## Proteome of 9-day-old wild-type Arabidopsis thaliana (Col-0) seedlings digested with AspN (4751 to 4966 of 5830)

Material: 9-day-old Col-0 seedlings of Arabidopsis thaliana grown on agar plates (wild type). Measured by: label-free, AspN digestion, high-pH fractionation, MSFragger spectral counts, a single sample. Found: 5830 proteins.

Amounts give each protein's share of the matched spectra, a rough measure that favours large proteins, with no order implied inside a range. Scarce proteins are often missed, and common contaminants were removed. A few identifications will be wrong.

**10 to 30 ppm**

| gene | accession | description |
| --- | --- | --- |
| 3BETAHSD/D3 | A9X4U2 | 3beta-hydroxysteroid-dehydrogenase/decarboxylase isoform 3 |
| AAC42 | AT1G60850.1 |  |
| AAE2 | Q9SEY5 | Isovalerate--CoA ligase AAE2 |
| AAF | Q9C8Y4 | Senescence-associated protein AAF, chloroplastic |
| ABCB13 | Q9C7F8 | ABC transporter B family member 13 |
| ABCI21 | Q9XF19 | ABC transporter I family member 21 |
| ACT11 | P53496 | Actin-11 |
| AKR4C9 | Q0PGJ6 | NADPH-dependent aldo-keto reductase, chloroplastic |
| AOP1 | Q9ZTA3 | Probable 2-oxoglutarate-dependent dioxygenase AOP1 |
| AOX4 | Q56X52 | Ubiquinol oxidase 4, chloroplastic/chromoplastic |
| APF2 | Q9LNJ3 | Aspartyl protease family protein 2 |
| APG | Q9LU14 | GDSL esterase/lipase APG |
| ASK3 | P43289 | Shaggy-related protein kinase gamma |
| At1g04970 | Q9MAU5 | Putative BPI/LBP family protein At1g04970 |
| At1g06620 | Q84MB3 | 1-aminocyclopropane-1-carboxylate oxidase homolog 1 |
| At1g11090 | AT1G11090 | (thale cress) hypothetical protein |
| At1g15400 | Q9XI29 | Uncharacterized protein At1g15400 |
| At1g15410 | AT1G15410 | Uncharacterized protein At1g15410 |
| At1g22180 | AT1G22180 | CRAL-TRIO domain-containing protein |
| At1g23120 | AT1G23120 | Polyketide cyclase/dehydrase and lipid transport superfamily protein |
| At1g24530 | AT1G24530 | F21J9.19 |
| At1g25420 | AT1G25420 | Uncharacterized protein At1g25420 |
| At1g27100 | AT1G27100 | (thale cress) hypothetical protein |
| At1g28600 | Q94F40 | GDSL esterase/lipase At1g28600 |
| At1g36280 | AT1G36280 | Adenylosuccinate lyase |
| At1g45150 | AT1G45150 | Alpha-1,6-mannosyl-glycoprotein 2-beta-N-acetylglucosaminyltransferase |
| At1g47570 | AT1G47570 | Uncharacterized protein At1g47570 |
| At1g48660 | AT1G48660 | Auxin-responsive GH3 family protein |
| At1g54610 | Q9ZVM9 | Probable serine/threonine-protein kinase At1g54610 |
| At1g56290 | AT1G56290 | CwfJ-like family protein |
| At1g62730 | AT1G62730 | At1g62730 |
| At1g77020 | AT1G77020 | DNAJ heat shock N-terminal domain-containing protein |
| At1g77330 | Q0WPW4 | 1-aminocyclopropane-1-carboxylate oxidase 5 |
| At2g25320 | AT2G25320 | TRAF-like family protein |
| At2g27360 | Q9ZQI3 | GDSL esterase/lipase At2g27360 |
| At2g29320 | Q9ZW15 | Tropinone reductase homolog At2g29320 |
| At2g37160 | AT2G37160 | Uncharacterized protein At2g37160 |
| At2g39630 | AT2G39630 | Nucleotide-diphospho-sugar transferases superfamily protein |
| At2g45500 | AT2G45500 | microtubule-severing ATPase |
| At3g01660 | AT3G01660 | At3g01660 |
| At3g01850 | AT3G01850 | Ribulose-phosphate 3-epimerase |
| At3g03150 | AT3G03150 | (thale cress) hypothetical protein |
| At3g03770 | Q8LFN2 | Probable inactive leucine-rich repeat receptor-like protein kinase At3g03770 |
| At3g12860 | AT3G12860 | Nucleolar protein 56 |
| At3g16190 | Q93Z51 | Probable inactive nicotinamidase At3g16190 |
| At3g19340 | AT3G19340 | Aminopeptidase (DUF3754) |
| At3g21100 | AT3G21100 | RNA-binding (RRM/RBD/RNP motifs) family protein |
| At3g25680 | AT3G25680 | SLH domain protein |
| At3g47850 | AT3G47850 | tRNA (Ile)-lysidine synthase |
| At3g51730 | AT3G51730 | Pulmonary surfactant-associated protein B |
| At3g52240 | AT3G52240 | Transcriptional regulator ATRX |
| At3g56120 | Q93YU6 | tRNA (guanine(37)-N(1))-methyltransferase 1 |
| At3g60910 | AT3G60910 | S-adenosyl-L-methionine-dependent methyltransferases superfamily protein |
| At4g21580 | AT4G21580 | Enoyl reductase (ER) domain-containing protein |
| At4g28400 | Q93YW5 | Probable protein phosphatase 2C 58 |
| At4g29750 | AT4G29750 | CRM domain-containing protein |
| At4g29950 | AT4G29950 | Ypt/Rab-GAP domain of gyp1p superfamily protein |
| At4g37440 | AT4G37440 | Uncharacterized protein At4g37440 |
| At5g08010 | AT5G08010 | Uncharacterized protein F13G24.210 |
| At5g10740 | Q8LAY8 | Probable protein phosphatase 2C 69 |
| At5g15390 | AT5G15390 | tRNA/rRNA methyltransferase (SpoU) family protein |
| At5g15610 | AT5G15610 | Uncharacterized protein At5g15610 |
| At5g19920 | AT5G19920 | At5g19920 |
| At5g41940 | AT5G41940 | Rab-GAP TBC domain-containing protein |
| At5g47090 | AT5G47090 | AT5g47090/K14A3_4 |
| At5g49560 | AT5G49560 | Methyltransferase family protein |
| At5g49580 | AT5G49580 | J domain-containing protein |
| At5g49710 | AT5G49710 | At5g49710 |
| At5g51220 | AT5G51220 | Uncharacterized protein At5g51220 |
| At5g52280 | AT5G52280 | At5g52280 |
| At5g52882 | AT5G52882 | AT5G52882 protein |
| At5g56730 | Q9FJT9 | Zinc protease PQQL-like |
| AtFDB2 | AT1G27540.1 | F-Box/DUF295 Brassiceae-specific 2 |
| ATG7 | Q94CD5 | Ubiquitin-like modifier-activating enzyme atg7 |
| AXS1 | Q9ZUY6 | UDP-D-apiose/UDP-D-xylose synthase 1 |
| AXY4 | O04523 | Xyloglucan O-acetyltransferase 1 |
| BLH10 | Q9FXG8 | BEL1-like homeodomain protein 10 |
| BRD13 | AT5G55040 | bromodomain-containing protein 13 |
| BRIP1 | AT3G03460 | BRAHMA-interacting protein 1 |
| BZIP30 | Q9SIG8 | bZIP transcription factor 30 |
| bZIP69 | AT1G06070 | basic leucine-zipper 69 |
| CBSCBSPB2 | Q9SJQ5 | CBS domain-containing protein CBSCBSPB2 |
| CCR4-3 | Q9LS39 | Carbon catabolite repressor protein 4 homolog 3 |
| CENPC | Q66LG9 | Centromere protein C |
| CIP8 | Q9SPL2 | E3 ubiquitin-protein ligase CIP8 |
| CIPK3 | Q2V452 | CBL-interacting serine/threonine-protein kinase 3 |
| CPK29 | Q8RWL2 | Calcium-dependent protein kinase 29 |
| CPK8 | Q42438 | Calcium-dependent protein kinase 8 |
| CXE12 | Q9SMN0 | Probable carboxylesterase 12 |
| CXE13 | Q9SMM9 | Probable carboxylesterase 13 |
| DBR4 | Q8H1D4 | Double-stranded RNA-binding protein 4 |
| DDR1 | AT5G38690 | DDT-RELATED PROTEIN1 |
| DEGP5 | Q9SEL7 | Protease Do-like 5, chloroplastic |
| DJ1D | Q9M8R4 | Protein DJ-1 homolog D |
| DSK2A | Q9SII9 | Ubiquitin domain-containing protein DSK2a |
| ECT1 | Q3MK94 | YTH domain-containing protein ECT1 |
| EFD | AT3G54150.1 | EXINE FORMATION DEFECTIVE |
| EMB2001 | O81004 | GTP-binding protein At2g22870 |
| EXO70B2 | Q9LMJ4 | Exocyst complex component EXO70B2 |
| FAAH | Q7XJJ7 | Fatty acid amide hydrolase |
| FLR1 | Q9LH52 | Leucine-rich repeat protein FLOR 1 |
| FPP7 | Q9SLN1 | Filament-like plant protein 7 |
| FTSHI3 | Q9M895 | Probable inactive ATP-dependent zinc metalloprotease FTSHI 3, chloroplastic |
| GAE6 | Q9LIS3 | UDP-glucuronate 4-epimerase 6 |
| GAUT7 | Q9ZVI7 | Probable galacturonosyltransferase 7 |
| GB210 | F4KHD8 | Nuclear pore complex protein GP210 |
| GLN1-5 | Q8GXW5 | Glutamine synthetase cytosolic isozyme 1-5 |
| GNA1 | Q9LFU9 | Glucosamine 6-phosphate N-acetyltransferase |
| GNAT7 | Q94AC8 | GCN5-related N-acetyltransferase 7, chloroplastic |
| GSTU10 | Q9CA57 | Glutathione S-transferase U10 |
| HAB1 | Q9CAJ0 | Protein phosphatase 2C 16 |
| HDG2 | Q94C37 | Homeobox-leucine zipper protein HDG2 |
| HIPP39 | O03982 | Heavy metal-associated isoprenylated plant protein 39 |
| HIR2 | Q9CAR7 | Hypersensitive-induced response protein 2 |
| HSP90-1 | P27323 | Heat shock protein 90-1 |
| ICL | P28297 | Isocitrate lyase |
| IMPA6 | Q9FWY7 | Importin subunit alpha-6 |
| INVD | F4I2X9 | Probable alkaline/neutral invertase D |
| KIN12B | Q8L7Y8 | Kinesin-like protein KIN-12B |
| KINUB | Q9LPC6 | Kinesin-like protein KIN-UB |
| KTI4 | Q8RXD5 | Kunitz trypsin inhibitor 4 |
| KTN80.2 | F4HTH8 | Katanin p80 WD40 repeat-containing subunit B1 homolog KTN80.2 |
| LACS7 | Q8LKS5 | Long chain acyl-CoA synthetase 7, peroxisomal |
| LCBK1 | Q9LRB0 | Sphingoid long-chain bases kinase 1 |
| LOT1 | Q6IDA6 | Protein LOWER TEMPERATURE 1 |
| LTI65 | Q04980 | Low-temperature-induced 65 kDa protein |
| MAA3 | B6SFA4 | Probable helicase MAGATAMA 3 |
| MAGO | O23676 | Protein mago nashi homolog |
| MAP65-5 | Q9ZVJ3 | 65-kDa microtubule-associated protein 5 |
| MBD1 | Q5XEN5 | Methyl-CpG-binding domain-containing protein 1 |
| MBR2 | O49500 | E3 ubiquitin-protein ligase MBR2 |
| MDH2 | P57106 | Malate dehydrogenase 2, cytoplasmic |
| MED15A | F4I171 | Mediator of RNA polymerase II transcription subunit 15a |
| MED7B | Q9LZD7 | Mediator of RNA polymerase II transcription subunit 7b |
| MEE18 | AT2G34090 | maternal effect embryo arrest 18 |
| MEF14 | AT3G26780.1 | mitochondrial editing factor 14 |
| MPK20 | Q9SJG9 | Mitogen-activated protein kinase 20 |
| MRF2 | O80548 | MA3 DOMAIN-CONTAINING TRANSLATION REGULATORY FACTOR 2 |
| MSH1 | Q84LK0 | DNA mismatch repair protein MSH1, mitochondrial |
| MSH2 | O24617 | DNA mismatch repair protein MSH2 |
| NAR1 | Q94CL6 | Protein NAR1 |
| NEDP1 | Q9LSS7 | NEDD8-specific protease 1 |
| NOP2B | Q8VYM6 | 26S rRNA (cytosine-C(5))-methyltransferase NOP2B |
| NOP2C | Q84MA1 | rRNA (cytosine-C(5))-methyltransferase NOP2C |
| NPF8.3 | P46032 | Protein NRT1/ PTR FAMILY 8.3 |
| NQR | AT1G49670.1 |  |
| NSP3 | O04318 | Thiohydroximate-O-sulfate sulfur/sulfate-lyase (nitrile-forming) NSP3 |
| NUF2 | Q8RXJ0 | Kinetochore protein NUF2 homolog |
| NUP96 | Q8LLD0 | Nuclear pore complex protein NUP96 |
| PAP27 | Q5MAU8 | Probable inactive purple acid phosphatase 27 |
| PCBER1 | Q9T030 | Phenylcoumaran benzylic ether reductase 1 |
| PCFS4 | Q0WPF2 | Polyadenylation and cleavage factor homolog 4 |
| PCK2 | B5X574 | Phosphoenolpyruvate carboxykinase (ATP) 2 |
| PCP2 | AT1G18850 | LANT-SPECIFIC COMPONENT OF THE PRE- rRNA PROCESSING COMPLEX2 |
| PCRK2 | Q9LZF8 | Serine/threonine-protein kinase PCRK2 |
| PER38 | Q9LDA4 | Peroxidase 38 |
| PER54 | Q9FG34 | Peroxidase 54 |
| PEX3-1 | Q8LDG7 | Peroxisome biogenesis protein 3-1 |
| PEX7 | Q9XF57 | Peroxisome biogenesis protein 7 |
| PFK5 | Q8VYN6 | ATP-dependent 6-phosphofructokinase 5, chloroplastic |
| PFK6 | Q9M076 | ATP-dependent 6-phosphofructokinase 6 |
| PICBP | A0A1P8BH59 | Calmodulin binding protein PICBP |
| PLT5 | Q8VZ80 | Polyol transporter 5 |
| PMEI11 | Q9STY5 | Pectinesterase inhibitor 11 |
| POLD3 | AT1G78650.1 |  |
| POT12 | O80739 | Putative potassium transporter 12 |
| PRFB3 | F4J264 | Peptide chain release factor PrfB3, chloroplastic |
| PRP4 | Q9T0I5 | Proline-rich protein 4 |
| PYL4 | O80920 | Abscisic acid receptor PYL4 |
| RABA1F | Q9FJH0 | Ras-related protein RABA1f |
| RABF1 | Q9CB01 | Ras-related protein RABF1 |
| RABG3E | Q9XI98 | Ras-related protein RABG3e |
| RBP47C' | Q9SX80 | Polyadenylate-binding protein RBP47C' |
| REIL1 | Q8H1G5 | Cytoplasmic 60S subunit biogenesis factor REI1 homolog 1 |
| RF4 | Q9ZVT8 | Putative E3 ubiquitin-protein ligase RF4 |
| RGLG4 | Q9SAL0 | E3 ubiquitin-protein ligase RGLG4 |
| RH29 | O49289 | Putative DEAD-box ATP-dependent RNA helicase 29 |
| RNL | Q0WL81 | tRNA ligase 1 |
| RPL19C | P49693 | Large ribosomal subunit protein eL19y |
| RPS10 | Q9LK61 | Small ribosomal subunit protein uS10c |
| SAP2 | AT1G03220.1 | secreted aspartic protease 2 |
| SAR1A | AT1G09180.1 | SECRETION-ASSOCIATED RAS 1, secretion-associated RAS super family 1 |
| SAT2 | Q8S895 | Serine acetyltransferase 2 |
| SBA3 | AT2G18330 | ATPase family AAA Domain-containing protein 3B1, SHOT1 Binding ATPase 3 |
| SEC23A | Q84WV4 | Protein transport protein SEC23 A |
| SETH5 | AT4G00800.1 | vacuolar protein sorting 8 |
| SMAX1 | Q9FHH2 | Protein SUPPRESSOR OF MAX2 1 |
| SNX5 | AT3G48195 | SORTING NEXIN 5 |
| SOK5 | Q9FJF5 | Protein SOSEKI 5 |
| SQD2 | Q8S4F6 | Sulfoquinovosyl transferase SQD2 |
| SRK2C | Q9M9E9 | Serine/threonine-protein kinase SRK2C |
| SSL8 | Q9M1J7 | Protein STRICTOSIDINE SYNTHASE-LIKE 8 |
| STY13 | Q9ZQ31 | Serine/threonine-protein kinase STY13 |
| SUB | Q8RWZ1 | Protein STRUBBELIG |
| SYP23 | O04378 | Syntaxin-23 |
| SYP81 | P59277 | Syntaxin-81 |
| THAS1 | Q9FI37 | Thalianol synthase 1 |
| THO1 | Q93VM9 | THO complex subunit 1 |
| THO3 | Q9FKT5 | THO complex subunit 3 |
| TIC236 | F4ISL7 | Protein TIC236, chloroplastic |
| TOP1B | Q9FJ79 | DNA topoisomerase 1 beta |
| TOR | Q9FR53 | Serine/threonine-protein kinase TOR |
| TPR2 | AT1G04130.1 | tetratricopeptide repeat 2 |
| TRM8 | AT5G26910.1 | TON1 Recruiting Motif 8 |
| TRN1 | Q8H0U4 | Transportin-1 |
| TSO2 | Q9LSD0 | Ribonucleoside-diphosphate reductase small chain C |
| TUB2 | AT5G62690.1 | tubulin beta chain 2 |
| TULP1 | Q9ZP59 | Tubby-like F-box protein 1 |
| UBC11 | P35134 | Ubiquitin-conjugating enzyme E2 11 |
| UGLYAH | Q8GXV5 | (S)-ureidoglycine aminohydrolase |
| UGT78D2 | Q9LFJ8 | Flavonol 3-O-glucosyltransferase |
| VHA-a2 | Q9SJT7 | V-type proton ATPase subunit a2 |
| VPS54 | F4JT76 | Vacuolar protein sorting-associated protein 54, chloroplastic |
| WAK1 | Q39191 | Wall-associated receptor kinase 1 |
| WIT2 | A8MQR0 | WPP domain-interacting tail-anchored protein 2 |
| XRCC4 | Q682V0 | DNA repair protein XRCC4 |